# DCTN1 – Dynactin subunit 1 in Bos taurus

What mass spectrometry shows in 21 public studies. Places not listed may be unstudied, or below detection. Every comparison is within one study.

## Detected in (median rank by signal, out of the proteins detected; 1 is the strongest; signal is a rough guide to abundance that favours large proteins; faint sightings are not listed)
  arcuate nucleus — #110 of 4300 (1 study)
  4-6 cell embryo — #150 of 1600 (1 study)
  8-12 cell embryo — #170 of 1600 (1 study)
  rumen epithelium — #260 of 3000 (1 study)
  kidney — #370 of 5200 (1 study)
  anterior pituitary — #340 of 3800 (1 study)
  MDBK cells — #370 of 3100 (1 study)
  MDBK cells (Bos taurus with Caprine alphaherpesvirus 1) — #420 of 3100 (1 study)
  cerebral cortex — #270 of 1200 (1 study)
  milk somatic cells — #330 of 1500 (1 study)
  embryo — #370 of 1700 (1 study)
  oocytes — #310 of 840 (1 study)
  granulosa cells — #930 of 4100 (1 study)
  myoblasts — #1100 of 4800 (1 study)
  testis — #1100 of 4400 (1 study)
  endometrial epithelial cells — #700 of 1700 (1 study)
  blastocyst — #970 of 2200 (2 studies, 400 to 1500)
  corpus luteum — #910 of 1700 (1 study)
  submandibular gland — #1300 of 3100 (1 study)
  peripheral blood lymphocytes — #1300 of 1900 (1 study)
  cumulus cells — #1300 of 2100 (1 study)

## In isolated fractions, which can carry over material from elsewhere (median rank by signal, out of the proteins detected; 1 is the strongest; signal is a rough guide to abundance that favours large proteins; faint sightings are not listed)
  lens cortex, insoluble fraction — #270 of 1200 (1 study)
  ovarian medulla, decellularized extracellular matrix — #550 of 2200 (1 study)